# Caenorhabditis elegans Vacuolar protein sorting-associated protein 13 (CELE_T08G11.1)

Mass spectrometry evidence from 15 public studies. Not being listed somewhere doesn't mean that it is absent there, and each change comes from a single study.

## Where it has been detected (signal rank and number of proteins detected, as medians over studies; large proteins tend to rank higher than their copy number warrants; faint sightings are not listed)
young adult | #380 of 4900 (3 studies, 50 to 420)
gonad | #500 of 2500 (1 study)
whole organism | #680 of 3800 (3 studies, 360 to 740)
larva | #690 of 3300 (1 study)
whole body | #1200 of 4900 (4 studies, 860 to 1300)
germline | #500 of 720 (1 study)
adult worm | #920 of 2100 (1 study)
intestine | #1500 of 2200 (1 study)
dauer larva | #1800 of 3100 (1 study)

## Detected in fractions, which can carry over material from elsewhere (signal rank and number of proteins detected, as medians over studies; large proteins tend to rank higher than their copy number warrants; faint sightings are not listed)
whole-animal lysate, soluble fraction | #330 of 4000 (1 study)
whole-animal lysate, insoluble fraction | #550 of 2700 (1 study)

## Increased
single whole adult Caenorhabditis elegans worms | adult day 10 vs adult day 1 | 1.8-fold (n=10)
single whole adult Caenorhabditis elegans worms | adult day 5 vs adult day 1 | 1.5-fold (n=11)
whole adult C. elegans worms | day 15 vs day 1 of adulthood, wild type | 1.6-fold (n=4)
whole adult Caenorhabditis elegans worms fed E. coli HT115 | adult day 12 vs adult day 2, both control RNAi | 2.5-fold (n=5)

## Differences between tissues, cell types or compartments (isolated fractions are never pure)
Caenorhabditis elegans | gonad vs intestine, single-worm tissue | 10-fold higher (n=6)
Caenorhabditis elegans | gonad vs intestine, tissue pooled from five worms | 2.2-fold higher (n=4)